# EFEMP2 (EGF containing fibulin extracellular matrix protein 2) in Equus caballus

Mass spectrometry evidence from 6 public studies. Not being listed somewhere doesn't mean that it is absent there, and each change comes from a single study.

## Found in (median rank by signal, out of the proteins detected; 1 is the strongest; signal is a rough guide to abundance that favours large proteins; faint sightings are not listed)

* synovial fluid; #95 of 670 (1 study)
* superficial digital flexor tendon; #310 of 4600 (1 study)
* common digital extensor tendon; #400 of 3800 (1 study)
* deep digital flexor tendon; #420 of 3900 (1 study)
* articular cartilage; #380 of 3000 (1 study)
* dental pulp; #320 of 880 (1 study)
* left atrium; #1700 of 2500 (1 study)

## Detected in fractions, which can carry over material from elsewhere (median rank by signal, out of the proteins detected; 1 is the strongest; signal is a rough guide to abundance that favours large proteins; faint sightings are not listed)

* myofibroblasts, culture medium; #170 of 610 (1 study)